ssuA (Sulfonate ABC transporter, periplasmic sulfonate-binding protein SsuA) in Pseudomonas putida [Q88R96]

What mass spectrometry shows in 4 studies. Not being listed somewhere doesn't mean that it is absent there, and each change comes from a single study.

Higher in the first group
- glucose with acetate vs glucose alone — Pseudomonas putida KT2440 wild-type strain cultures — 4.3-fold (n=3)
- evolved strain LSM1 vs parental strain JE3692, both in high sugar mixture medium — cells of engineered Pseudomonas putida KT2440 strains — 6.7-fold (n=4)
- high sugar mixture vs glucose minimal medium, evolved strain LSM1 — cells of engineered Pseudomonas putida KT2440 strains — quantified only in Evolved sugar mix (n=4)
- 24 h vs 8 h in tubes — Pseudomonas putida KT2440 engineered strain 2595 — 2-fold (n=3)

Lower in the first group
- isoprenol vs no isoprenol — Pseudomonas putida KT2440 strain HGL0638 cultured in M9 glucose medium — quantified only in 0638 no isoprenol (n=3)
- isoprenol vs no isoprenol — Pseudomonas putida KT2440 strain HGL0640 cultured in M9 glucose medium — quantified only in 0640 no isoprenol (n=3)